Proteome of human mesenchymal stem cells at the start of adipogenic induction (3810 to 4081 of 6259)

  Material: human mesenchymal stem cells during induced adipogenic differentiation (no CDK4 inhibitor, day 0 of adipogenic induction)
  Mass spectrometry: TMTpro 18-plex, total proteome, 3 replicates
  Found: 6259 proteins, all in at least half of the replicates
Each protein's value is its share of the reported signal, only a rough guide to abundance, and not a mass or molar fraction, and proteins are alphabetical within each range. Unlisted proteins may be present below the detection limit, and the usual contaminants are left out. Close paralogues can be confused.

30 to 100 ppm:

| gene | protein id |
| --- | --- |
| ABHD11 | Q8NFV4 |
| ABI1 | Q8IZP0 |
| ABI2 | Q9NYB9 |
| ADPGK | Q9BRR6 |
| AFF1 | P51825 |
| AIDA | Q96BJ3 |
| AKR1C3 | P42330 |
| AMOTL1 | Q8IY63 |
| ANKIB1 | Q9P2G1 |
| ANKRD50 | Q9ULJ7 |
| ANKS6 | Q68DC2 |
| ANO6 | Q4KMQ2 |
| AP2S1 | P53680 |
| ARID4B | Q4LE39 |
| ARIH1 | Q9Y4X5 |
| ARPP19 | P56211 |
| ARSB | P15848 |
| ATAD2 | Q6PL18 |
| B4GALT1 | P15291 |
| B4GALT7 | Q9UBV7 |
| BAZ2A | Q9UIF9 |
| BCLAF3 | A2AJT9 |
| BID | P55957 |
| BLOC1S3 | Q6QNY0 |
| BLTP2 | Q14667 |
| BMPR2 | Q13873 |
| BNIP3 | Q12983 |
| BOLA2 | Q9H3K6 |
| BRK1 | Q8WUW1 |
| BST2 | Q10589 |
| C11orf98 | E9PRG8 |
| C1RL | Q9NZP8 |
| CALHM5 | Q8N5C1 |
| CAMKK2 | Q96RR4 |
| CARM1 | Q86X55 |
| CC2D1B | Q5T0F9 |
| CCDC12 | Q8WUD4 |
| CCDC90B | Q9GZT6 |
| CCN1 | O00622 |
| CCNDBP1 | O95273 |
| CDKAL1 | Q5VV42 |
| CEMIP2 | Q9UHN6 |
| CFAP20 | Q9Y6A4 |
| CHAF1A | Q13111 |
| CLASP2 | O75122 |
| CLPP | Q16740 |
| CLPTM1L | Q96KA5 |
| CLSTN1 | O94985 |
| CMC4 | P56277 |
| CMIP | Q8IY22 |
| CNBP | P62633 |
| CNN3 | Q15417 |
| CTNNBL1 | Q8WYA6 |
| CWC25 | Q9NXE8 |
| CYP1B1 | Q16678 |
| CYRIB | Q9NUQ9 |
| DDX51 | Q8N8A6 |
| DGKD | Q16760 |
| DIAPH3 | Q9NSV4 |
| DLGAP4 | Q9Y2H0 |
| DNAJC19 | Q96DA6 |
| DOK1 | Q99704 |
| DPH1 | Q9BZG8 |
| DPH6 | Q7L8W6 |
| DPP7 | Q9UHL4 |
| DPP8 | Q6V1X1 |
| ELF1 | P32519 |
| EMSY | Q7Z589 |
| ENDOD1 | O94919 |
| ENOSF1 | Q7L5Y1 |
| ENOX1 | Q8TC92 |
| EP300 | Q09472 |
| EP400 | Q96L91 |
| ERBB2 | P04626 |
| ERCC1 | P07992 |
| ERCC4 | Q92889 |
| ERCC5 | P28715 |
| EXOSC3 | Q9NQT5 |
| EXOSC8 | Q96B26 |
| EXT2 | Q93063 |
| FAF1 | Q9UNN5 |
| FAM20C | Q8IXL6 |
| FBXO38 | Q6PIJ6 |
| FECH | P22830 |
| FGFR1 | P11362 |
| FIBIN | Q8TAL6 |
| GALK2 | Q01415 |
| GALT | P07902 |
| GAS6 | Q14393 |
| GBP2 | P32456 |
| GCLM | P48507 |
| GIPC2 | Q8TF65 |
| GNPNAT1 | Q96EK6 |
| GPRASP2 | Q96D09 |
| GSTM3 | P21266 |
| HABP4 | Q5JVS0 |
| HAUS1 | Q96CS2 |
| HELLS | Q9NRZ9 |
| HINT3 | Q9NQE9 |
| HPS5 | Q9UPZ3 |
| HSPB8 | Q9UJY1 |
| IFIH1 | Q9BYX4 |
| IFT140 | Q96RY7 |
| IFT27 | Q9BW83 |
| ILKAP | Q9H0C8 |
| IMPA1 | P29218 |
| IMPACT | Q9P2X3 |
| INPP5K | Q9BT40 |
| IPO11 | Q9UI26 |
| JMJD1C | Q15652 |
| KAT6A | Q92794 |
| KAT7 | O95251 |
| KCTD3 | Q9Y597 |
| KIAA0753 | Q2KHM9 |
| KIF15 | Q9NS87 |
| KIFAP3 | Q92845 |
| KLC2 | Q9H0B6 |
| KLHL20 | Q9Y2M5 |
| LANCL1 | O43813 |
| LENG1 | Q96BZ8 |
| LGALS8 | O00214 |
| LMF2 | Q9BU23 |
| LRCH3 | Q96II8 |
| LSM1 | O15116 |
| LTBP4 | Q8N2S1 |
| MAGOHB | Q96A72 |
| MARF1 | Q9Y4F3 |
| MAST4 | O15021 |
| MCEE | Q96PE7 |
| MED23 | Q9ULK4 |
| MED24 | O75448 |
| MED7 | O43513 |
| MGLL | Q99685 |
| Mgu | P10746 |
| MIA2 | Q96PC5 |
| MINK1 | Q8N4C8 |
| MPHOSPH8 | Q99549 |
| MRPL13 | Q9BYD1 |
| MRPL40 | Q9NQ50 |
| MRPS25 | P82663 |
| MRPS6 | P82932 |
| MT-CO2 | P00403 |
| MT1E | P04732 |
| MTIF2 | P46199 |
| MTMR10 | Q9NXD2 |
| MTO1 | Q9Y2Z2 |
| MTRF1L | Q9UGC7 |
| MTX1 | Q13505 |
| MYO19 | Q96H55 |
| N4BP1 | O75113 |
| NAV2 | Q8IVL1 |
| NCOA2 | Q15596 |
| NDUFA4 | O00483 |
| NDUFB10 | O96000 |
| NDUFB3 | O43676 |
| NDUFB6 | O95139 |
| NEFL | P07196 |
| NELFA | Q9H3P2 |
| NOP16 | Q9Y3C1 |
| NR2C2 | P49116 |
| NSD3 | Q9BZ95 |
| NUDT16 | Q96DE0 |
| NUDT9 | Q9BW91 |
| OGFR | Q9NZT2 |
| PDPK1 | O15530 |
| PDXK | O00764 |
| PHAX | Q9H814 |
| PHF23 | Q9BUL5 |
| PI4K2A | Q9BTU6 |
| PIK3R2 | O00459 |
| PISD | Q9UG56 |
| PKP3 | Q9Y446 |
| PLEKHA1 | Q9HB21 |
| PLXNA3 | P51805 |
| PNISR | Q8TF01 |
| PPM1A | P35813 |
| PPP1R14B | Q96C90 |
| PPP3CB | P16298 |
| PRKCE | Q02156 |
| PRPSAP1 | Q14558 |
| PRRX1 | P54821 |
| PSME3IP1 | Q9GZU8 |
| PTER | Q96BW5 |
| PTPA | Q15257 |
| PTRH2 | Q9Y3E5 |
| PTX3 | P26022 |
| R3HDM2 | Q9Y2K5 |
| RAB9A | P51151 |
| RAMACL | A0A3B3IU46 |
| RBM8A | Q9Y5S9 |
| RBMXL1 | Q96E39 |
| RCOR1 | Q9UKL0 |
| RMND1 | Q9NWS8 |
| ROR1 | Q01973 |
| RPL26L1 | Q9UNX3 |
| RPL37A | P61513 |
| RTN4IP1 | Q8WWV3 |
| RUNX1 | Q01196 |
| SERPINB2 | P05120 |
| SETD1A | O15047 |
| SIRPA | P78324 |
| SIRT7 | Q9NRC8 |
| SLC1A4 | P43007 |
| SLC25A11 | Q02978 |
| SLC25A22 | Q9H936 |
| SLC27A4 | Q6P1M0 |
| SLC38A10 | Q9HBR0 |
| SLC7A5 | Q01650 |
| SLC9A7 | Q96T83 |
| SMARCAL1 | Q9NZC9 |
| SNX14 | Q9Y5W7 |
| SNX18 | Q96RF0 |
| SNX21 | Q969T3 |
| SOS1 | Q07889 |
| SP140L | Q9H930 |
| SPINDOC | Q9BUA3 |
| SSH1 | Q8WYL5 |
| STEEP1 | Q9H5V9 |
| STXBP6 | Q8NFX7 |
| SUCLG1 | P53597 |
| TADA1 | Q96BN2 |
| TBC1D10B | Q4KMP7 |
| TBCK | Q8TEA7 |
| TCEAL2 | Q9H3H9 |
| TCF12 | Q99081 |
| TCP11L1 | Q9NUJ3 |
| TECR | Q9NZ01 |
| TFB2M | Q9H5Q4 |
| TGFB1 | P01137 |
| TIMP3 | P35625 |
| TK2 | O00142 |
| TLL2 | Q9Y6L7 |
| TMED3 | Q9Y3Q3 |
| TMEM245 | Q9H330 |
| TMEM59 | Q9BXS4 |
| TNFAIP8 | O95379 |
| TNFRSF10C | O14798 |
| TOE1 | Q96GM8 |
| TOM1L2 | Q6ZVM7 |
| TOMM22 | Q9NS69 |
| TOR1A | O14656 |
| TPST1 | O60507 |
| TRAPPC13 | A5PLN9 |
| TRIM26 | Q12899 |
| TRIP13 | Q15645 |
| TRPM4 | Q8TD43 |
| TRPM7 | Q96QT4 |
| TTC12 | Q9H892 |
| TTC28 | Q96AY4 |
| TTC39B | Q5VTQ0 |
| TTC5 | Q8N0Z6 |
| TTL | Q8NG68 |
| TUBA4B | Q9H853 |
| TULP3 | O75386 |
| UBA5 | Q9GZZ9 |
| UBE3B | Q7Z3V4 |
| UBXN4 | Q92575 |
| UNC119 | Q13432 |
| USP32 | Q8NFA0 |
| VPS37A | Q8NEZ2 |
| VPS54 | Q9P1Q0 |
| WASHC2C | Q9Y4E1 |
| WASHC3 | Q9Y3C0 |
| WDHD1 | O75717 |
| WDR5 | P61964 |
| XPNPEP3 | Q9NQH7 |
| XRCC4 | Q13426 |
| YIF1B | Q5BJH7 |
| ZMIZ1 | Q9ULJ6 |
| ZMYM2 | Q9UBW7 |
| ZMYM4 | Q5VZL5 |
| ZNF397 | Q8NF99 |